## HYPK Huntingtin-interacting protein K in Homo sapiens (entries 1 to 291 of 582)

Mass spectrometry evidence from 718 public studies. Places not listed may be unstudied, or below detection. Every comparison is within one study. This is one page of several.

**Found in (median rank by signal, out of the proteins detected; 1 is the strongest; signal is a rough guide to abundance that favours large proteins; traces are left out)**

- SU-DIPGXIII cells | no. 430 of 2600 (1 study)
- AMO-1 cells | no. 650 of 5300 (1 study)
- SK-MEL-147 cells | no. 900 of 8000 (1 study)
- NBL-S cells | no. 660 of 3900 (1 study)
- SK-BR-3 cells | no. 720 of 4500 (2 studies, 560 to 870)
- Huh7 xenograft tumor (Homo sapiens with Mus musculus) | no. 720 of 4400 (1 study)
- colon cancer cells | no. 890 of 6100 (1 study)
- stem cell-derived islets | no. 780 of 4700 (1 study)
- skin organoid epidermis | no. 960 of 7100 (1 study)
- BLM cells | no. 1000 of 7700 (1 study)
- MDA-MB-436 cells | no. 470 of 1600 (1 study)
- Flp-In 293 cells | no. 1000 of 7700 (1 study)
- mobilized peripheral blood CD34+ cells | no. 1100 of 8300 (1 study)
- QBI-293 cells | no. 990 of 7000 (1 study)
- lymphoma cell lines | no. 1200 of 9100 (1 study)
- EBC-1 cells | no. 930 of 5000 (2 studies, 890 to 960)
- telencephalic organoids | no. 1000 of 5900 (1 study)
- H1975 cells | no. 730 of 3000 (1 study)
- leukemic stem/progenitor cells | no. 1200 of 7800 (1 study)
- mammary xenograft tumor (Homo sapiens with Mus musculus) | no. 1200 of 8100 (1 study)
- PANC-1 and stellate cell co-culture | no. 640 of 2200 (1 study)
- NLF cells | no. 820 of 3600 (1 study)
- synovial fibroblasts | no. 640 of 2200 (1 study)
- NCI-H1975 cells | no. 1300 of 7900 (1 study)
- OCI-AML2 cells | no. 1000 of 4400 (2 studies, 420 to 1600)
- 22Rv1 cells | no. 1100 of 5100 (5 studies, 750 to 2800)
- KMS-34 cells | no. 1100 of 4700 (1 study)
- neural progenitor cells | no. 1400 of 7300 (3 studies, 1000 to 2200)
- OCI-AML3 cells | no. 1000 of 4100 (3 studies, 840 to 1500)
- Mono-Mac-6 cells | no. 1200 of 6000 (1 study)
- SK-N-BE(2)-C cells | no. 1100 of 4700 (1 study)
- A549-ACE2 cells (Homo sapiens with Severe acute respiratory syndrome-related coronavirus) | no. 1300 of 5700 (1 study)
- cultured adipocytes | no. 1300 of 6000 (1 study)
- H460 cells | no. 930 of 3000 (1 study)
- RS4;11 cells | no. 1300 of 5800 (1 study)
- A375R cells | no. 1300 of 5600 (1 study)
- melanoma tumor | no. 900 of 2700 (1 study)
- A549-ACE2 cells (Homo sapiens with Severe acute respiratory syndrome coronavirus 2) | no. 1300 of 5400 (2 studies, 1200 to 1400)
- BT40 cells | no. 1200 of 4600 (1 study)
- SK-MEL-239 cells | no. 1200 of 4700 (1 study)
- hESC-derived organoids | no. 1500 of 7200 (1 study)
- LP-1 cells | no. 1600 of 8100 (1 study)
- SET-2 cells | no. 1300 of 5900 (1 study)
- SK-MEL-2 cells | no. 1400 of 6600 (1 study)
- A2780 cells | no. 1400 of 6100 (4 studies, 870 to 3400)
- BeWo b30 cells | no. 1100 of 4000 (1 study)
- NT2 cells | no. 1400 of 6100 (2 studies, 750 to 2000)
- EOL-1 cells | no. 1400 of 5900 (1 study)
- A549-ACE2 cells | no. 1300 of 5400 (2 studies, 1300 to 1400)
- bone marrow reticulocytes | no. 760 of 1700 (1 study)
- NCI-H292 cells | no. 1400 of 6000 (1 study)
- UT-7 cells | no. 1400 of 5900 (1 study)
- OPM-2 cells | no. 1600 of 8100 (1 study)
- PLB-985 cells | no. 1400 of 5900 (1 study)
- RKO cells | no. 1600 of 7000 (5 studies, 990 to 4100)
- SEM cells | no. 1700 of 8100 (1 study)
- tumor interstitial fluid | no. 880 of 2200 (1 study)
- A431 cells | no. 1700 of 7900 (3 studies, 1300 to 3200)
- MM6 cells | no. 1400 of 5900 (1 study)
- T-REx-293 cells | no. 1800 of 8900 (1 study)
- MRC-5 cells (Homo sapiens with Simian adenovirus Y25 with Severe acute respiratory syndrome coronavirus 2) | no. 1400 of 5900 (1 study)
- NCI-H1650 cells | no. 1100 of 3300 (1 study)
- PL-21 cells | no. 1400 of 5700 (1 study)
- bronchial epithelial cells (Homo sapiens with Severe acute respiratory syndrome-related coronavirus) | no. 1400 of 5400 (1 study)
- colorectal cancer organoids | no. 1500 of 6200 (3 studies, 1000 to 2000)
- Jurkat cells | no. 1400 of 5000 (14 studies, middle half 1200 to 1700)
- blastocyst | no. 1500 of 5800 (1 study)
- bronchial epithelial cells (Homo sapiens with Severe acute respiratory syndrome coronavirus 2) | no. 1400 of 5400 (1 study)
- ACH-3P cells | no. 980 of 2600 (1 study)
- MV4-11 cells | no. 1400 of 5200 (4 studies, 920 to 2600)
- bronchial epithelial cells | no. 1400 of 5500 (1 study)
- MM.1S cells | no. 1500 of 5900 (7 studies, 720 to 3900)
- meibomian gland carcinoma cells | no. 1200 of 3800 (1 study)
- RC-K8 cells | no. 1700 of 7800 (1 study)
- OVCAR-3 cells | no. 1700 of 7300 (3 studies, 1000 to 3900)
- U937 cells | no. 1400 of 5400 (6 studies, 750 to 3800)
- SCaBER cells | no. 1500 of 5400 (1 study)
- umbilical vein endothelial cells | no. 1500 of 5400 (5 studies, 1000 to 3000)
- MOLM-13 cells | no. 1600 of 5800 (3 studies, 1400 to 2100)
- keratinocytes | no. 1300 of 4100 (4 studies, 670 to 1900)
- NB4 cells | no. 1600 of 6000 (1 study)
- A1847 cells | no. 1400 of 4400 (1 study)
- pluripotent stem cells | no. 1600 of 5600 (1 study)
- HAP1 cells | no. 1700 of 7100 (9 studies, middle half 1100 to 2200)
- HEK293T cells | no. 1600 of 5700 (35 studies, middle half 1200 to 2500)
- HFFF-TERT fibroblasts (Homo sapiens with human cytomegalovirus) | no. 1600 of 5800 (1 study)
- MD55A3 cells | no. 1800 of 7700 (1 study)
- cholangiocytes | no. 1800 of 7500 (1 study)
- HEK293 Flp-In cells | no. 1900 of 8400 (1 study)
- Merkel cell carcinoma xenograft tumor (Homo sapiens with Mus musculus) | no. 2200 of 11000 (1 study)
- NIH:OVCAR-3 cells | no. 1500 of 4900 (1 study)
- HT-29 cells | no. 2000 of 8300 (4 studies, 1500 to 2800)
- KG-1a cells | no. 1700 of 6000 (1 study)
- ChiPS4 cells | no. 1300 of 3900 (1 study)
- naive pluripotent stem cells | no. 1400 of 4300 (1 study)
- HK-2 cells | no. 1500 of 4600 (2 studies, 1200 to 1800)
- BJ-5ta cells | no. 1800 of 6400 (1 study)
- SupT1 cells | no. 1100 of 2300 (1 study)
- HEL92.1.7 cells | no. 1700 of 5800 (1 study)
- neurons | no. 1700 of 5800 (1 study)
- Ewing sarcoma cells | no. 1900 of 7300 (1 study)
- HEK293 cells | no. 1800 of 6200 (36 studies, middle half 1100 to 2500)
- HPNE cells | no. 1600 of 4900 (1 study)
- GSC456 glioblastoma stem cells | no. 1900 of 7000 (1 study)
- IMR-32 cells | no. 1300 of 3200 (1 study)
- hTERT RPE-1 cells | no. 2000 of 7800 (2 studies, 1900 to 2100)
- HUVEC | no. 2100 of 8500 (3 studies, 1900 to 3200)
- Panc-1 cells | no. 1800 of 6200 (6 studies, 500 to 3600)
- 1321N1 cells | no. 2400 of 11000 (1 study)
- double-positive cells | no. 1700 of 5800 (1 study)
- ES-2 cells | no. 1600 of 4800 (1 study)
- SIG-M5 cells | no. 1800 of 5800 (1 study)
- HCT116 cells | no. 1800 of 5700 (29 studies, middle half 1200 to 2800)
- ME-1 cells | no. 1800 of 5800 (1 study)
- HL-60 cells | no. 1700 of 5400 (5 studies, 780 to 2200)
- N/TERT keratinocytes | no. 1600 of 4700 (1 study)
- COR-L24 cells | no. 2200 of 8500 (1 study)
- soleus muscle | no. 1800 of 5800 (1 study)
- epidermis of skin equivalent | no. 1400 of 3700 (1 study)
- MCF10A cells | no. 1900 of 6800 (6 studies, 1500 to 3800)
- SKM-1 cells | no. 1800 of 6000 (1 study)
- DLD-1 cells | no. 1600 of 4600 (5 studies, 540 to 2700)
- OMM2.5 cells | no. 1400 of 3400 (1 study)
- cancer cell lines | no. 1900 of 6600 (1 study)
- HMC3 cells | no. 2200 of 8100 (2 studies, 1800 to 2500)
- HEK293A cells | no. 1600 of 4400 (1 study)
- alveolar type 2 epithelial cells | no. 1200 of 2600 (1 study)
- Huh7 cells | no. 2000 of 7300 (10 studies, middle half 1500 to 3900)
- iPSC-derived neurons | no. 2000 of 6600 (3 studies, 1000 to 5700)
- lymphoblastoid cells | no. 1500 of 3600 (2 studies, 1200 to 1700)
- microglia | no. 2100 of 7200 (1 study)
- induced pluripotent stem cells | no. 2200 of 7800 (12 studies, middle half 1900 to 3000)
- RERF-LC-KJ cells | no. 1400 of 3300 (1 study)
- KG-1 cells | no. 1900 of 6000 (1 study)
- GP2d cells | no. 1900 of 6200 (1 study)
- K562 cells | no. 1900 of 6200 (17 studies, middle half 1400 to 2400)
- MAST109 cells | no. 2300 of 8700 (1 study)
- Mast97 cells | no. 2300 of 8700 (1 study)
- pluripotent stem cell-derived neurons | no. 1600 of 4100 (1 study)
- heart left ventricle | no. 2100 of 6800 (2 studies, 830 to 3300)
- SD-1 cells | no. 1900 of 5700 (1 study)
- MelJuSo cells | no. 1800 of 5000 (2 studies, 1200 to 2400)
- A431/CCKBR cells | no. 1500 of 3500 (1 study)
- differentiated neural progenitor cells | no. 1900 of 5900 (1 study)
- CCRF-CEM cells | no. 1500 of 3600 (1 study)
- OCI-AML5 cells | no. 1900 of 5900 (1 study)
- germinal vesicle oocytes | no. 2000 of 6000 (1 study)
- HCT-15 cells | no. 2000 of 5900 (2 studies, 440 to 3500)
- T cells | no. 1500 of 3300 (2 studies, 1000 to 2000)
- JeKo-1 cells | no. 1900 of 5500 (1 study)
- U-87 MG cells | no. 2200 of 7400 (3 studies, 1400 to 2600)
- RCC4 cells | no. 2000 of 6300 (1 study)
- LM3 cells | no. 1900 of 5300 (1 study)
- U251 cells | no. 2100 of 6600 (2 studies, 1100 to 3100)
- head and neck squamous cell carcinoma tumor | no. 2500 of 9200 (1 study)
- KARPAS-45 cells | no. 1500 of 3400 (1 study)
- luminal progenitor cells | no. 2000 of 5800 (1 study)
- BT-474 cells | no. 2300 of 8000 (2 studies, 2000 to 2600)
- Ramos cells | no. 1700 of 4500 (5 studies, 1100 to 2200)
- colon organoids | no. 2200 of 7500 (1 study)
- T-ALL cells | no. 1800 of 4800 (2 studies, 1100 to 2500)
- SK-MEL-28 cells | no. 2700 of 11000 (1 study)
- RPE1 cells | no. 1600 of 3800 (2 studies)
- OV81.2 cells | no. 2200 of 7200 (1 study)
- HMy2.C1R cells | no. 2300 of 7700 (1 study)
- SK-N-SH cells (Homo sapiens with Severe acute respiratory syndrome coronavirus 2) | no. 1800 of 4600 (1 study)
- MIA PaCa-2 cells | no. 2000 of 6100 (9 studies, middle half 1800 to 2900)
- iPSC-derived myoblasts | no. 2000 of 5700 (1 study)
- HEL cells | no. 2000 of 5500 (1 study)
- PC-3 cells | no. 2200 of 7000 (6 studies, 1800 to 3600)
- AC16 cells (Homo sapiens with Severe acute respiratory syndrome coronavirus 2) | no. 1800 of 4400 (1 study)
- jejunal enteroids | no. 2200 of 6700 (1 study)
- A549 cells (Homo sapiens with Influenza A virus) | no. 2500 of 8600 (3 studies, 2200 to 4100)
- lung microvascular endothelial cells | no. 1800 of 4600 (1 study)
- RD cells | no. 2400 of 7700 (2 studies, 2200 to 2600)
- SH-SY5Y cells | no. 2300 of 7300 (12 studies, middle half 2000 to 2400)
- ECRF24 cells | no. 1600 of 3300 (1 study)
- MRC-5 cells | no. 1900 of 4700 (2 studies, 1800 to 2000)
- SeAx cells | no. 1600 of 3500 (1 study)
- A549 cells (Homo sapiens with Severe acute respiratory syndrome coronavirus 2) | no. 1900 of 4500 (3 studies, 740 to 3300)
- MDA-MB-231 cells | no. 1900 of 4800 (24 studies, middle half 1600 to 2700)
- LPS141 cells | no. 2300 of 6600 (1 study)
- Kasumi-1 cells | no. 1900 of 4500 (3 studies, 1500 to 2000)
- VL-17A cells | no. 2200 of 6100 (1 study)
- KCNR cells | no. 2700 of 8700 (1 study)
- HT-1080 cells | no. 2000 of 5000 (5 studies, 1200 to 4000)
- HepaRG cells | no. 1400 of 2400 (1 study)
- MOLT-4 cells | no. 2200 of 5600 (2 studies, 1500 to 2800)
- monocytes | no. 1700 of 3400 (2 studies, 1400 to 2000)
- iPSC-derived cardiomyocyte differentiation culture | no. 1900 of 4400 (1 study)
- spleen | no. 1600 of 3200 (1 study)
- colorectal tumor | no. 2400 of 7000 (2 studies, 2100 to 2800)
- heart | no. 1900 of 4400 (2 studies, 960 to 2900)
- BEAS-2B cells | no. 2100 of 5100 (2 studies, 560 to 3600)
- melanoma cells | no. 2500 of 7400 (1 study)
- THP-1 cells | no. 2300 of 6100 (10 studies, middle half 1800 to 2500)
- iPS cells | no. 1900 of 4300 (3 studies, 1900 to 2200)
- 2-cell embryo | no. 2300 of 6100 (1 study)
- NCI-H2030 cells | no. 2200 of 5600 (2 studies, 2100 to 2400)
- WM239A cells | no. 2500 of 7200 (1 study)
- iPSC-derived neuronal cells | no. 2600 of 7600 (1 study)
- HEK293T cells (Homo sapiens with Severe acute respiratory syndrome coronavirus 2) | no. 2200 of 5200 (1 study)
- white matter | no. 1800 of 3600 (1 study)
- pancreatic β-like cell spheroids | no. 1400 of 2400 (1 study)
- NALM-6 cells | no. 2700 of 8100 (1 study)
- AC16 cells | no. 2400 of 6500 (2 studies, 2200 to 2600)
- dermal fibroblasts | no. 2200 of 5400 (4 studies, 1300 to 3600)
- A549 cells (Homo sapiens with Human adenovirus C serotype 5) | no. 2300 of 5600 (1 study)
- QH cells | no. 1800 of 3500 (1 study)
- ML-2 cells | no. 2300 of 5800 (1 study)
- JHOC-5 cells | no. 2500 of 6900 (2 studies, 1800 to 3300)
- A375 cells | no. 2300 of 5600 (10 studies, middle half 1500 to 2700)
- MCF7 cells | no. 2200 of 5200 (18 studies, middle half 1800 to 3300)
- pheochromocytoma cells | no. 1900 of 3600 (1 study)
- aortic smooth muscle cells | no. 2200 of 5300 (1 study)
- glioblastoma primary cells | no. 1700 of 3200 (1 study)
- H1299 cells | no. 2400 of 5900 (2 studies, 1700 to 3100)
- HK-2 cells (Homo sapiens with Severe acute respiratory syndrome coronavirus 2) | no. 2000 of 4300 (1 study)
- gastric cancer cell lines | no. 2700 of 7500 (1 study)
- cardiac organoids | no. 1900 of 3900 (1 study)
- neutrophils | no. 1900 of 3800 (2 studies, 1500 to 2300)
- iPSC-derived astrocytes (Homo sapiens with JC polyomavirus) | no. 2700 of 7600 (1 study)
- embryonic stem cells | no. 2800 of 8100 (4 studies, 1100 to 3900)
- patient-derived glioblastoma cells | no. 2000 of 4100 (1 study)
- MCF7 and T47D cells | no. 2700 of 7400 (1 study)
- T-47D cells | no. 1900 of 3600 (3 studies, 1700 to 2800)
- SUM159PT cells | no. 2300 of 5500 (5 studies, 640 to 3800)
- THP-1 macrophages | no. 2200 of 4800 (8 studies, middle half 1300 to 2800)
- P12-ICHIKAWA cells | no. 1800 of 3300 (1 study)
- CaOV3 cells | no. 2300 of 5000 (1 study)
- WPMY-1 cells | no. 1800 of 3100 (1 study)
- EA.hy926 cells | no. 2800 of 7900 (2 studies, 2600 to 3100)
- HSB-2 cells | no. 1800 of 3300 (1 study)
- liver | no. 2700 of 7000 (3 studies, 2700 to 4800)
- ALL-SIL cells | no. 1800 of 3300 (1 study)
- olfactory neuroepithelial cells | no. 1700 of 2900 (1 study)
- iPSC-derived cardiomyocytes | no. 2600 of 6400 (4 studies, 1300 to 3200)
- adipose-derived stem cells | no. 1800 of 3100 (1 study)
- CD8+ T cells | no. 1700 of 2800 (2 studies)
- Patu-T cells | no. 1700 of 2800 (1 study)
- pancreatic stellate cells | no. 2100 of 4200 (1 study)
- H441 cells | no. 2900 of 7700 (2 studies, 2700 to 3100)
- ERα-CALUX cells | no. 2200 of 4700 (1 study)
- HPAF-II cells | no. 2300 of 4900 (1 study)
- HMEC-1 cells | no. 1900 of 3300 (1 study)
- A549 cells (Homo sapiens with Simian adenovirus Y25 with Severe acute respiratory syndrome coronavirus 2) | no. 2600 of 6400 (1 study)
- HUVEC-CS cells | no. 2500 of 5900 (1 study)
- OVSAHO cells | no. 2300 of 5000 (1 study)
- medulloblastoma | no. 2800 of 7200 (1 study)
- monocyte-derived macrophages | no. 2500 of 5700 (5 studies, 1700 to 3500)
- Capan-2 cells | no. 2300 of 4900 (1 study)
- KBM-7 cells | no. 2900 of 7500 (1 study)
- AGS cells | no. 2400 of 5300 (3 studies, 2200 to 3500)
- ACHN cells | no. 1900 of 3400 (1 study)
- LOUCY cells | no. 2000 of 3600 (1 study)
- lung | no. 3300 of 9800 (2 studies, 2600 to 4000)
- Caki-1 cells | no. 1900 of 3400 (1 study)
- HPAC cells | no. 2600 of 6100 (1 study)
- prostate cancer cells | no. 3100 of 8400 (2 studies, 2000 to 4100)
- jejunal enterocytes | no. 2600 of 6200 (1 study)
- skin fibroblasts | no. 2400 of 5100 (4 studies, 1200 to 3200)
- kidney organoids | no. 2000 of 3500 (1 study)
- RPMI-8226 cells | no. 2400 of 4900 (3 studies, 1000 to 2600)
- foreskin fibroblasts | no. 2400 of 4900 (2 studies, 970 to 3800)
- KURAMOCHI cells | no. 2400 of 5100 (1 study)
- cardiac endothelial cells | no. 3100 of 8400 (1 study)
- transplanted colon organoids | no. 2300 of 4700 (1 study)
- aortic endothelial cells | no. 2700 of 6100 (2 studies, 2300 to 3000)
- HCCLM3 cells | no. 2600 of 5800 (1 study)
- SW48 cells | no. 2000 of 3400 (1 study)
- SW480 cells | no. 2900 of 7200 (6 studies, 1800 to 3700)
- neuroblastoma cells | no. 2100 of 3800 (1 study)
- CD3+ T cells | no. 1900 of 3100 (1 study)
- pancreatic cancer cells | no. 2900 of 7000 (2 studies, 850 to 5000)
- 1BR3-hTERT cells | no. 3000 of 7400 (1 study)
- colon goblet cells | no. 2800 of 6800 (1 study)
- pancreatic cancer cell lines | no. 2100 of 3500 (1 study)
- brain endothelial cells | no. 3200 of 8500 (1 study)
- lung endothelial cells | no. 3200 of 8500 (1 study)
- WaGa cells (Homo sapiens with Merkel cell polyomavirus) | no. 2300 of 4200 (1 study)
- iPSC-derived midbrain dopaminergic neurons | no. 2900 of 6800 (2 studies, 1800 to 3900)
- PC-3 and PC-3M cells | no. 1800 of 2600 (1 study)
- iPSC-derived macrophages | no. 3000 of 7200 (2 studies, 2600 to 3400)
- HepG2 cells | no. 3000 of 7500 (12 studies, middle half 2400 to 3500)
- kidney endothelial cells | no. 3200 of 8500 (1 study)
- thymus | no. 1900 of 3100 (1 study)
- trophoblast stem cells | no. 2300 of 4400 (1 study)
- epithelial cells | no. 1900 of 2900 (1 study)
- OE33 cells | no. 2400 of 4600 (2 studies, 1900 to 2900)
- organotypic epidermis | no. 2900 of 6700 (1 study)
- NCI-H1568 cells | no. 3000 of 7200 (1 study)